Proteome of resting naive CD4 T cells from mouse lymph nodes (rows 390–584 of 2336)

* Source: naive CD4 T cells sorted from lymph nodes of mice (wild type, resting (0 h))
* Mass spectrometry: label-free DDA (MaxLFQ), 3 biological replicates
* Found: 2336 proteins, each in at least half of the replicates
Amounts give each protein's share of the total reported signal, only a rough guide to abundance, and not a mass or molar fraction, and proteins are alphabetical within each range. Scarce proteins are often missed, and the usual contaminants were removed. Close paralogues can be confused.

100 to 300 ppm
* Ablim1
* Abracl
* Acin1
* Add3
* Adgrv1
* Adh5
* Adk
* Anp32b
* Anp32e
* Anxa11
* Ap1b1
* Api5
* Arf1/Arf3/Arf2
* Arhgap1
* Arpc5
* Atp2a3
* Atp5f1c
* Atp5f1d
* Atp5pb
* Atp5pd
* Atp5po
* B2m
* Banf1
* Bub3
* Bzw1
* Cand1
* Capg
* Cbr1
* Ccar2
* Cdc37
* Chd4
* Chmp4b
* Cmpk1
* Cnbp
* Col1a1
* Coro7
* Cpne1
* Csk
* Cul3
* Cycs
* Dbnl
* Dcps
* Ddb1
* Ddx1
* Ddx17
* Ddx3x/D1Pas1
* Ddx46
* Diaph1
* Dld
* Dnaja2
* Dnajc9
* Dnm2
* Dpp3
* Eif2s2
* Eif2s3x
* Eif3a
* Eif3c
* Eif3i
* Eif3l
* Elmo1
* Eprs1
* Esd
* Ewsr1
* Fasn
* Fis1
* Fkbp1a
* Fkbp4
* Fmnl1
* Ganab
* Gbp9
* Gdi1
* Got1
* Grap2
* H2-K1
* H2-M3
* Hcfc1
* Hnrnph1
* Hnrnpul1
* Hsp90b1
* Hspe1
* Hsph1
* Idh3a
* Ikzf1
* Ilf3
* Impdh2
* Itgal
* Itgb2
* Kars1
* Khdrbs1
* Lck
* Ldhb
* Lgals1
* Limd2
* Magohb/Magoh
* Mapk1
* Mta2
* Mtco2
* Mthfd1
* Mthfd1l
* Myo1g
* Naca
* Nans
* Nap1l4
* Ndufs1
* Nucks1
* Pafah1b1
* Pak2
* Pdia4
* Pdlim1
* Pds5a
* Pgm2
* Phb2
* Pitpna
* Plec
* Ppid
* Prdx3
* Prdx5
* Prmt1
* Psip1
* Psmb2
* Psmb8
* Psmc2
* Psmd11
* Psmd12
* Psmd13
* Psmd2
* Psmd3
* Ptbp3
* Pycard
* Rab11b/Rab11a
* Rab5c
* Ranbp2
* Rars1
* Rassf2
* Raver1
* Rbbp4
* Rbm14
* Rbm8a
* Rcc1
* Rdx
* Rgs10
* Rhog
* Rpl13a
* Rpl22
* Rpl23
* Rpl27
* Rpl29
* Rpl32
* Rpl36a
* Rpn1
* Rpn2
* Rps17
* Rps26
* Rtcb
* Ruvbl2
* Sae1
* Sf3a3
* Sf3b2
* Sfn
* Sfxn3
* Smarca5
* Smarcc2
* Snd1
* Snrnp70
* Snrpd1
* Snrpd3
* Sp110
* Spcs2
* Srrt
* Srsf4
* Srsf5
* Srsf7
* Supt5h
* Syncrip
* Tap1
* Tapbp
* Tcea1
* Tgtp1/Tgtp2
* Tma7
* Ttn
* Tuba4a
* Uba2
* Ube2l3
* Ube2n
* Ube2v1/Ube2v2
* Ubtf
* Uggt1
* Uqcrc1
* Usp5
* Vars1
* Vasp
* Xpo1
* Ybx1
* Ywhaq
* Zap70